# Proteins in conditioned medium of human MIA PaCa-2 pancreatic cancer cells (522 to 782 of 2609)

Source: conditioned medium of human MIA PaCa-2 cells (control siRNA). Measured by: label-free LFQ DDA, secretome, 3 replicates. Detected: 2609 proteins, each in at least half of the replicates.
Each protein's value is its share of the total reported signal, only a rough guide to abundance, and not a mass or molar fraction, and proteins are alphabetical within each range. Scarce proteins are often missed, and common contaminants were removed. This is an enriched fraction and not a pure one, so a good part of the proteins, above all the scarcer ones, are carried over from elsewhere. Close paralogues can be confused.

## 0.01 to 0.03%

| gene | name | known location |
| --- | --- | --- |
| ACTL6A | Actin-like protein 6A | nucleus |
| ACTR2 | Actin-related protein 2 | cytoplasm and cytoskeleton |
| ADAMTS4 | A disintegrin and metalloproteinase with thrombospondin motifs 4 | secreted and extracellular space |
| ADH5 | Alcohol dehydrogenase class-3 | cytoplasm |
| AIMP1 | Aminoacyl tRNA synthase complex-interacting multifunctional protein 1 | nucleus and cytoplasm |
| AK2 | Adenylate kinase 2, mitochondrial | mitochondrion |
| ALDH9A1 | 4-trimethylaminobutyraldehyde dehydrogenase | cytoplasm and cytosol |
| ALDOC | Fructose-bisphosphate aldolase C |  |
| ALYREF | THO complex subunit 4 | nucleus and cytoplasm |
| AP2A2 | AP-2 complex subunit alpha-2 | cell membrane and membrane |
| APEH | Acylamino-acid-releasing enzyme | cytoplasm |
| APEX1 | DNA repair nuclease/redox regulator APEX1 | nucleus and nucleolus |
| AQR | RNA helicase aquarius | nucleus and nucleoplasm |
| AREG | Amphiregulin | membrane |
| ARPC1B | Actin related protein 2/3 complex subunit 1B |  |
| ARPC3 | Actin-related protein 2/3 complex subunit 3 | cytoplasm and cytoskeleton |
| ATP1A1 | Sodium/potassium-transporting ATPase subunit alpha-1 | cell membrane and basolateral cell membrane |
| ATP6AP2 | Renin receptor | endoplasmic reticulum and lysosome |
| BLVRB | Flavin reductase (NADPH) | cytoplasm |
| BTF3 | Transcription factor BTF3 | cytoplasm and nucleus |
| BUB3 | Mitotic checkpoint protein BUB3 | nucleus and chromosome |
| BZW2 | eIF5-mimic protein 1 | cytoplasm |
| CAD | Multifunctional protein CAD | cytoplasm and nucleus |
| CANX | Calnexin | endoplasmic reticulum and mitochondrion |
| CAPN1 | Calpain-1 catalytic subunit | cytoplasm and cell membrane |
| CARM1 | Histone-arginine methyltransferase CARM1 | nucleus and cytoplasm |
| CARS1 | Cysteine--tRNA ligase, cytoplasmic | cytoplasm |
| CBS | Cystathionine beta-synthase | cytoplasm and nucleus |
| CCAR2 | Cell cycle and apoptosis regulator protein 2 | nucleus and cytoplasm |
| CD81 | CD81 antigen | cell membrane and basolateral cell membrane |
| CIAPIN1 | Anamorsin | cytoplasm and nucleus |
| CKAP5 | Cytoskeleton-associated protein 5 | cytoplasm and cytoskeleton |
| CLIC4 | Chloride intracellular channel protein 4 | cytoplasm and cytoskeleton |
| CMPK1 | UMP-CMP kinase | nucleus and cytoplasm |
| CNDP2 | Cytosolic non-specific dipeptidase | cytoplasm |
| COCH | Cochlin | secreted and extracellular space |
| COPA | Coatomer subunit alpha | cytoplasm and Golgi |
| COPB2 | Coatomer subunit beta' | cytoplasm and cytosol |
| COPE | Coatomer subunit epsilon | cytoplasm and Golgi |
| COPG1 | Coatomer subunit gamma-1 | cytoplasm and Golgi |
| COPS4 | COP9 signalosome complex subunit 4 | cytoplasm and nucleus |
| CORO1B | Coronin-1B | cytoplasm and cytoskeleton |
| CPE | Carboxypeptidase E | cytoplasmic vesicle and secretory vesicle |
| CRK | Adapter molecule crk | cytoplasm and cell membrane |
| CSRP1 | Cysteine and glycine-rich protein 1 | nucleus |
| CTBS | Di-N-acetylchitobiase | lysosome |
| CUTA | Protein CutA |  |
| DBNL | Drebrin-like protein | cytoplasm and cytoskeleton |
| DCTN1 | Dynactin subunit 1 | cytoplasm and cytoskeleton |
| DCTN2 | Dynactin subunit 2 | cytoplasm and cytoskeleton |
| DCTPP1 | dCTP pyrophosphatase 1 | mitochondrion and nucleus |
| DDAH1 | N(G),N(G)-dimethylarginine dimethylaminohydrolase 1 |  |
| DDX1 | ATP-dependent RNA helicase DDX1 | nucleus and cytoplasm |
| DDX17 | Probable ATP-dependent RNA helicase DDX17 | nucleus and nucleolus |
| DIAPH1 | Protein diaphanous homolog 1 | cell membrane and cell projection |
| DNAJB1 | DnaJ homolog subfamily B member 1 | cytoplasm and nucleus |
| DNAJC2 | DnaJ homolog subfamily C member 2 | nucleus and cytoplasm |
| DNAJC8 | DnaJ homolog subfamily C member 8 | nucleus |
| DNAJC9 | DnaJ homolog subfamily C member 9 | nucleus and cytoplasm |
| DNM1L | Dynamin-1-like protein | cytoplasm and cytosol |
| DYNC1I2 | Cytoplasmic dynein 1 intermediate chain 2 | cytoplasm and cytoskeleton |
| ECE1 | Endothelin-converting enzyme 1 | cell membrane |
| ECM1 | Extracellular matrix protein 1 | secreted and extracellular space |
| EEA1 | Early endosome antigen 1 | cytoplasm and early endosome membrane |
| EFNA1 | Ephrin-A1 | cell membrane and secreted |
| EFTUD2 | 116 kDa U5 small nuclear ribonucleoprotein component | nucleus |
| EHD1 | EH domain-containing protein 1 | recycling endosome membrane and early endosome membrane |
| EIF2S2 | Eukaryotic translation initiation factor 2 subunit 2 | cytoplasm and cytosol |
| EIF3D | Eukaryotic translation initiation factor 3 subunit D | cytoplasm |
| EIF3E | Eukaryotic translation initiation factor 3 subunit E | cytoplasm and nucleus |
| EIF3F | Eukaryotic translation initiation factor 3 subunit F | cytoplasm |
| EIF3G | Eukaryotic translation initiation factor 3 subunit G | cytoplasm and nucleus |
| EIF3H | Eukaryotic translation initiation factor 3 subunit H | cytoplasm |
| EIF3I | Eukaryotic translation initiation factor 3 subunit I | cytoplasm |
| EIF3M | Eukaryotic translation initiation factor 3 subunit M | cytoplasm |
| EIF4A3 | Eukaryotic initiation factor 4A-III | nucleus and cytoplasm |
| EIF4B | Eukaryotic translation initiation factor 4B |  |
| EIF5 | Eukaryotic translation initiation factor 5 | cytoplasm |
| EIF6 | Eukaryotic translation initiation factor 6 | cytoplasm and nucleus |
| ELOB | Elongin-B | nucleus |
| ENAH | Protein enabled homolog | cytoplasm and cytoskeleton |
| EREG | Proepiregulin | secreted and extracellular space |
| ERH | Enhancer of rudimentary homolog | nucleus |
| ERP44 | Endoplasmic reticulum resident protein 44 | endoplasmic reticulum |
| EXTL2 | Exostosin-like 2 | endoplasmic reticulum and secreted |
| FABP5 | Fatty acid-binding protein 5 | cytoplasm and nucleus |
| FARSB | Phenylalanine--tRNA ligase beta subunit | cytoplasm |
| FDPS | Farnesyl pyrophosphate synthase | cytoplasm |
| FKBP3 | Peptidyl-prolyl cis-trans isomerase FKBP3 | nucleus |
| FSTL1 | Follistatin-related protein 1 | secreted |
| G6PD | Glucose-6-phosphate 1-dehydrogenase | cytoplasm and cytosol |
| GALNT2 | Polypeptide N-acetylgalactosaminyltransferase 2 | Golgi and secreted |
| GDI1 | Rab GDP dissociation inhibitor alpha | cytoplasm and Golgi |
| GGCT | Gamma-glutamylcyclotransferase |  |
| GLUD1/GLUD2 | Glutamate dehydrogenase 1, mitochondrial | mitochondrion and endoplasmic reticulum |
| GMFB | Glia maturation factor beta |  |
| GNPDA1 | Glucosamine-6-phosphate deaminase 1 | cytoplasm |
| GSPT1 | Eukaryotic peptide chain release factor GTP-binding subunit ERF3A |  |
| GSR | Glutathione reductase, mitochondrial | mitochondrion and cytoplasm |
| H1-2/H1-4/H1-3 | Histone H1.2 | nucleus and chromosome |
| H1-5 | Histone H1.5 | nucleus and chromosome |
| HARS1 | Histidine--tRNA ligase, cytoplasmic | cytoplasm |
| HMGA1 | High mobility group protein HMG-I/HMG-Y | nucleus and chromosome |
| HMGN2 | Non-histone chromosomal protein HMG-17 | nucleus and cytoplasm |
| HNRNPA3 | Heterogeneous nuclear ribonucleoprotein A3 | nucleus |
| HNRNPDL | Heterogeneous nuclear ribonucleoprotein D-like | nucleus and cytoplasm |
| HNRNPH3 | Heterogeneous nuclear ribonucleoprotein H3 | nucleus |
| HNRNPM | Heterogeneous nuclear ribonucleoprotein M | nucleus and nucleolus |
| HNRNPR | Heterogeneous nuclear ribonucleoprotein R | nucleus and microsome |
| HNRNPUL2 | Heterogeneous nuclear ribonucleoprotein U-like protein 2 | nucleus |
| HPCAL1 | Hippocalcin-like protein 1 | membrane |
| HTRA1 | Serine protease HTRA1 | cell membrane and secreted |
| IARS1 | Isoleucine--tRNA ligase, cytoplasmic | cytoplasm and cytosol |
| IDE | Insulin-degrading enzyme | cytoplasm and cytosol |
| IGF2 | Insulin-like growth factor 2 | secreted |
| IGSF8 | Immunoglobulin superfamily member 8 | cell membrane |
| IPO9 | Importin-9 | cytoplasm and nucleus |
| IQCA1 | Dynein regulatory complex protein 11 | cytoplasm and cytoskeleton |
| ITGA3 | Integrin alpha-3 | cell membrane and cell projection |
| KHDRBS1 | KH domain-containing, RNA-binding, signal transduction-associated protein 1 | nucleus and cytoplasm |
| KPNA2 | Importin subunit alpha-1 | cytoplasm and nucleus |
| KPNA4 | Importin subunit alpha-3 | cytoplasm and nucleus |
| LAMP1 | Lysosome-associated membrane glycoprotein 1 | lysosome and endosome membrane |
| LRRFIP1 | Leucine-rich repeat flightless-interacting protein 1 | nucleus and cytoplasm |
| LTBP3 | Latent-transforming growth factor beta-binding protein 3 | secreted and extracellular space |
| LUC7L2 | Putative RNA-binding protein Luc7-like 2 | nucleus and nucleoplasm |
| LYZ | Lysozyme C | secreted |
| MACROH2A1 | Core histone macro-H2A.1 | nucleus and chromosome |
| MANBA | Beta-mannosidase | lysosome |
| MAPK1 | Mitogen-activated protein kinase 1 | cytoplasm and cytoskeleton |
| MAPRE1 | Microtubule-associated protein RP/EB family member 1 | cytoplasm and cytoskeleton |
| MAT2B | Methionine adenosyltransferase 2 subunit beta |  |
| MATR3 | Matrin-3 | nucleus |
| MBTPS1 | Membrane-bound transcription factor site-1 protease | endoplasmic reticulum and Golgi |
| MCM2 | DNA replication licensing factor MCM2 | nucleus and chromosome |
| MGAT5 | Alpha-1,6-mannosylglycoprotein 6-beta-N-acetylglucosaminyltransferase A | Golgi and secreted |
| MTHFD1 | C-1-tetrahydrofolate synthase, cytoplasmic | cytoplasm |
| MTPN | Myotrophin | cytoplasm and nucleus |
| MYDGF | Myeloid-derived growth factor | secreted and endoplasmic reticulum |
| MYH10 | Myosin-10 | cell projection and lamellipodium |
| MYO18A | Unconventional myosin-XVIIIa | Golgi and cytoplasm |
| NAA15 | N-alpha-acetyltransferase 15, NatA auxiliary subunit | cytoplasm and nucleus |
| NAA25 | N-alpha-acetyltransferase 25, NatB auxiliary subunit | cytoplasm |
| NQO1 | NAD(P)H dehydrogenase [quinone] 1 | cytoplasm and cytosol |
| NSFL1C | NSFL1 cofactor p47 | nucleus and Golgi |
| NUCB2 | Nucleobindin-2 | Golgi and membrane |
| OTUB1 | Ubiquitin thioesterase OTUB1 | cytoplasm |
| P3H1 | Prolyl 3-hydroxylase 1 | endoplasmic reticulum and secreted |
| PAFAH1B2 | Platelet-activating factor acetylhydrolase IB subunit alpha2 | cytoplasm |
| PAFAH1B3 | Platelet-activating factor acetylhydrolase IB subunit alpha1 | cytoplasm |
| PAK2 | Serine/threonine-protein kinase PAK 2 | cytoplasm and nucleus |
| PARVA | Alpha-parvin | cell junction and focal adhesion |
| PBDC1 | Protein PBDC1 |  |
| PCBP2 | Poly(rC)-binding protein 2 | nucleus and cytoplasm |
| PCDHGC3 | Protocadherin gamma-C3 | cell membrane |
| PDAP1 | 28 kDa heat- and acid-stable phosphoprotein |  |
| PDGFA | Platelet-derived growth factor subunit A | secreted |
| PDGFC | Platelet-derived growth factor C | cytoplasm and cytosol |
| PFAS | Phosphoribosylformylglycinamidine synthase | cytoplasm |
| PGLS | 6-phosphogluconolactonase | cytoplasm |
| PLA2G15 | Lysosomal phospholipase A and acyltransferase | lysosome and secreted |
| PLBD2 | Putative phospholipase B-like 2 | lysosome |
| PLIN3 | Perilipin-3 | lipid droplet and endosome membrane |
| PPM1G | Protein phosphatase 1G | cytoplasm and membrane |
| PPP1CA | Serine/threonine-protein phosphatase PP1-alpha catalytic subunit | cytoplasm and nucleus |
| PPP2CB | Serine/threonine-protein phosphatase 2A catalytic subunit beta isoform | cytoplasm and nucleus |
| PRDX3 | Thioredoxin-dependent peroxide reductase, mitochondrial | mitochondrion and cytoplasm |
| PROCR | Endothelial protein C receptor | membrane |
| PRPF8 | Pre-mRNA-processing-splicing factor 8 | nucleus |
| PRSS23 | Serine protease 23 | secreted |
| PSMB2 | Proteasome subunit beta type-2 | cytoplasm and nucleus |
| PSMC1 | 26S proteasome regulatory subunit 4 | cytoplasm and nucleus |
| PSMC3 | 26S proteasome regulatory subunit 6A | cytoplasm and nucleus |
| PSMC4 | 26S proteasome regulatory subunit 6B | cytoplasm and nucleus |
| PSMC5 | 26S proteasome regulatory subunit 8 | cytoplasm and nucleus |
| PSMC6 | 26S proteasome regulatory subunit 10B | cytoplasm and nucleus |
| PSMD11 | 26S proteasome non-ATPase regulatory subunit 11 | nucleus and cytoplasm |
| PSMD13 | 26S proteasome non-ATPase regulatory subunit 13 |  |
| PSMD3 | 26S proteasome non-ATPase regulatory subunit 3 |  |
| PSMD6 | 26S proteasome non-ATPase regulatory subunit 6 |  |
| PSMD7 | 26S proteasome non-ATPase regulatory subunit 7 |  |
| PSME1 | Proteasome activator complex subunit 1 |  |
| PSME2 | Proteasome activator complex subunit 2 |  |
| PSME3 | Proteasome activator complex subunit 3 | nucleus and cytoplasm |
| PSPH | Phosphoserine phosphatase | cytoplasm and cytosol |
| PTPA | Serine/threonine-protein phosphatase 2A activator | cytoplasm and nucleus |
| PTPN11 | Tyrosine-protein phosphatase non-receptor type 11 | cytoplasm and nucleus |
| PYGL | Glycogen phosphorylase, liver form | cytoplasm and cytosol |
| QARS1 | Glutamine--tRNA ligase | cytoplasm and cytosol |
| QSOX2 | Sulfhydryl oxidase 2 | membrane and secreted |
| RAB1A | Ras-related protein Rab-1A | Golgi and endoplasmic reticulum |
| RABEP1 | Rab GTPase-binding effector protein 1 | cytoplasm and early endosome |
| RANGAP1 | Ran GTPase-activating protein 1 | cytoplasm and nucleus |
| RBBP4 | Histone-binding protein RBBP4 | nucleus and chromosome |
| RCC2 | Protein RCC2 | nucleus and nucleolus |
| RCN1 | Reticulocalbin-1 | endoplasmic reticulum |
| RHOA | Transforming protein RhoA | cell membrane and cytoplasm |
| RNPEP | Aminopeptidase B | secreted |
| RPL10A | Large ribosomal subunit protein uL1 | cytoplasm |
| RPL17 | Large ribosomal subunit protein uL22 | cytoplasm |
| RPL24 | Large ribosomal subunit protein eL24 | cytoplasm |
| RPL3 | Large ribosomal subunit protein uL3 | nucleus and nucleolus |
| RPL4 | Large ribosomal subunit protein uL4 | cytoplasm |
| RPL7A | Large ribosomal subunit protein eL8 | cytoplasm |
| RPS11 | Small ribosomal subunit protein uS17 | cytoplasm and nucleus |
| RPS13 | Small ribosomal subunit protein uS15 | cytoplasm and nucleus |
| RPS19 | Small ribosomal subunit protein eS19 | cytoplasm and nucleus |
| RPS20 | Small ribosomal subunit protein uS10 | cytoplasm |
| RPS3 | Small ribosomal subunit protein uS3 | cytoplasm and nucleus |
| RPS7 | Small ribosomal subunit protein eS7 | cytoplasm and cytoskeleton |
| RPS8 | Small ribosomal subunit protein eS8 | cytoplasm and membrane |
| RTRAF | RNA transcription, translation and transport factor protein | nucleus and cytoplasm |
| S100A13 | Protein S100-A13 | cytoplasm and secreted |
| SAFB | Scaffold attachment factor B1 | nucleus |
| SBDS | Ribosome maturation protein SBDS | cytoplasm and nucleus |
| SEC23A | Protein transport protein Sec23A | cytoplasmic vesicle and copii-coated vesicle membrane |
| SEMA4B | Semaphorin-4B | membrane |
| SEPTIN2 | Septin-2 | cytoplasm and cytoskeleton |
| SEPTIN7 | Septin-7 | cytoplasm and chromosome |
| SF3A3 | Splicing factor 3A subunit 3 | nucleus |
| SGTA | Small glutamine-rich tetratricopeptide repeat-containing protein alpha | cytoplasm and nucleus |
| SLK | STE20-like serine/threonine-protein kinase | cytoplasm |
| SNRPA | U1 small nuclear ribonucleoprotein A | nucleus |
| SNRPB/SNRPN | Small nuclear ribonucleoprotein-associated proteins B and B' | cytoplasm and cytosol |
| SNRPD3 | Small nuclear ribonucleoprotein Sm D3 | cytoplasm and cytosol |
| SNRPG/SNRPGP15 | Small nuclear ribonucleoprotein G | cytoplasm and cytosol |
| SORD | Sorbitol dehydrogenase | mitochondrion and cell projection |
| SPAG9 | C-Jun-amino-terminal kinase-interacting protein 4 | cytoplasm and perinuclear region |
| SRM | Spermidine synthase |  |
| SRP9 | Signal recognition particle 9 kDa protein | cytoplasm |
| SRSF2 | Serine/arginine-rich splicing factor 2 | nucleus and nucleoplasm |
| SRSF7 | Serine/arginine-rich splicing factor 7 | nucleus and cytoplasm |
| SSRP1 | FACT complex subunit SSRP1 | nucleus and nucleolus |
| SUMO1/SUMO1P1 | Small ubiquitin-related modifier 1 | nucleus and cytoplasm |
| SYNE1 | Nesprin-1 | nucleus and cytoplasm |
| TBCB | Tubulin-folding cofactor B | cytoplasm and cytoskeleton |
| TCERG1 | Transcription elongation regulator 1 | nucleus |
| TFG | Protein TFG | endoplasmic reticulum |
| THOP1 | Thimet oligopeptidase | cytoplasm |
| THRAP3 | Thyroid hormone receptor-associated protein 3 | nucleus and nucleoplasm |
| TMPO | Lamina-associated polypeptide 2, isoform alpha | nucleus and chromosome |
| TNFRSF12A | Tumor necrosis factor receptor superfamily member 12A | membrane |
| TNPO3 | Transportin-3 | nucleus and cytoplasm |
| TOP1 | DNA topoisomerase 1 | nucleus and nucleolus |
| TPD52L2 | Tumor protein D54 |  |
| TPP2 | Tripeptidyl-peptidase 2 | cytoplasm and nucleus |
| TRIM28 | Transcription intermediary factor 1-beta | nucleus |
| TSPAN4 | Tetraspanin-4 | cell membrane |
| TTN | Titin | cytoplasm and nucleus |
| TUBB | Tubulin beta chain | cytoplasm and cytoskeleton |
| TUBB3 | Tubulin beta-3 chain | cytoplasm and cytoskeleton |
| UBA2 | SUMO-activating enzyme subunit 2 | cytoplasm and nucleus |
| UBE2I | SUMO-conjugating enzyme UBC9 | nucleus and cytoplasm |
| UBR4 | E3 ubiquitin-protein ligase UBR4 | cytoplasm and cytoskeleton |
| UGP2 | UTP--glucose-1-phosphate uridylyltransferase | cytoplasm |
| USP5 | Ubiquitin carboxyl-terminal hydrolase 5 | cytoplasm and stress granule |
| VAPA | Vesicle-associated membrane protein-associated protein A | endoplasmic reticulum and cell membrane |
| VBP1 | Prefoldin subunit 3 | cytoplasm and nucleus |
| VPS26A | Vacuolar protein sorting-associated protein 26A | cytoplasm and endosome membrane |
| VPS29 | Vacuolar protein sorting-associated protein 29 | cytoplasm and membrane |
| YARS1 | Tyrosine--tRNA ligase, cytoplasmic | cytoplasm and nucleus |